POLH (DNA polymerase eta), Homo sapiens [Q9Y253]

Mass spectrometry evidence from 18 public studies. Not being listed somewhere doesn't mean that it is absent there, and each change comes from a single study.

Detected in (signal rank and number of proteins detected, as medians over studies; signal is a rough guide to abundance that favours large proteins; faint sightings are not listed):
* RC-K8 cells | rank 3200 of 7800 (1 study)
* Merkel cell carcinoma xenograft tumor (Homo sapiens with Mus musculus) | rank 5600 of 11000 (1 study)
* SK-MEL-28 cells | rank 6700 of 11000 (1 study)
* Huh7 cells | rank 6900 of 11000 (1 study)

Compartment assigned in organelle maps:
* nucleus | U2OS cells, NCI-H2009 cells

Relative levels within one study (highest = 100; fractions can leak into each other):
* NALL-1 cells 100, KOPN-8 cells 94, 380 cells 84, SUP-B15 cells 83, down to MOLT-17 cells 38

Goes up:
* EBV infection (4 days) vs uninfected [primary B cells isolated from human peripheral blood and cultured]: 2× (n=3)
* EBV infection (7 days) vs uninfected [primary B cells isolated from human peripheral blood and cultured]: 1.9× (n=3)
* EBV infection (14 days) vs uninfected [primary B cells isolated from human peripheral blood and cultured]: 1.5× (n=3)
* covalent PIN1 inhibitor CL41 vs DMSO [cultured human cells]: 1.6× (n=2)
* covalent PIN1 inhibitor CL71 vs DMSO [cultured human cells]: 1.4× (n=2)
* doxycycline-induced SPG7 E409Q vs uninduced (DMSO) [human HEK cells with inducible His-tagged SPG7]: 1.5× (n=5)
* 8 uM Bortezomib (4 h) vs untreated, proliferative cells [human IMR90 lung fibroblasts]: 2.1× (n=4)
* 8 uM Bortezomib (4 h) vs untreated, senescent cells [human IMR90 lung fibroblasts]: 2× (n=4)
* day 1 vs day 0 of neuronal differentiation [H9 human embryonic stem cells differentiating into induced neurons by NGN2 induction]: 1.9× (n=2)
* day 2 vs day 0 of neuronal differentiation [H9 human embryonic stem cells differentiating into induced neurons by NGN2 induction]: 1.7× (n=2)
* day 4 vs day 0 of neuronal differentiation [H9 human embryonic stem cells differentiating into induced neurons by NGN2 induction]: 2.5× (n=2)
* day 6 vs day 0 of neuronal differentiation [H9 human embryonic stem cells differentiating into induced neurons by NGN2 induction]: 2.2× (n=2); this study has 3 more such comparisons

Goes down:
* gefitinib (48 h) vs untreated, both with control siRNA [human A431 epidermoid carcinoma cells]: 1.3× (n=3)
* CB039 (24 h) vs DMSO [human HCT-116 colon cancer cells]: 1.8× (n=4)
* CB093 (24 h) vs DMSO [human HCT-116 colon cancer cells]: 1.9× (n=4)
* serum starvation (0.01% FBS, 1 day) vs complete medium [proliferative early-passage human IMR90 lung fibroblasts]: 1.7× (n=3)
* palbociclib (24 h) vs DMSO [human MM.1S multiple myeloma cells]: 1.4× (n=2)
* YKL-06-102 (24 h) vs DMSO [human MM.1S multiple myeloma cells]: 1.4× (n=2)
* RMC-7977 (168 h) vs DMSO [human PANC-1 pancreatic cancer cells]: 1.7× (n=3)

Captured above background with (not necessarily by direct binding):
* HDAC1-BirA* pull-down vs BirA*-NLS [streptavidin pull-downs from human HEK293T cells transiently expressing BirA* fusion proteins]: 4.1× (n=3)
* BirA*-CoREST1 pull-down vs BirA*-NLS [streptavidin pull-downs from human HEK293T cells transiently expressing BirA* fusion proteins]: 2.9× (n=3)
* BirA*-PHF21A pull-down vs BirA*-NLS [streptavidin pull-downs from human HEK293T cells transiently expressing BirA* fusion proteins]: 7× (n=3)
* N-terminal BirA-PAX3-FOXO1 proximity labelling vs BirA alone [streptavidin pull-downs of biotinylated proteins from human HEK293T cells]: 3× (n=4)
* C-terminal BirA-PAX3-FOXO1 proximity labelling vs BirA alone [streptavidin pull-downs of biotinylated proteins from human HEK293T cells]: 4.5× (n=4)

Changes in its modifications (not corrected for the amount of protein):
* S687 phosphorylation (Q9Y253): 30 min anti-IgM stimulation vs unstimulated, both with DMSO solvent [human BL-2 Burkitt lymphoma cells]: 1.4× higher (n=2)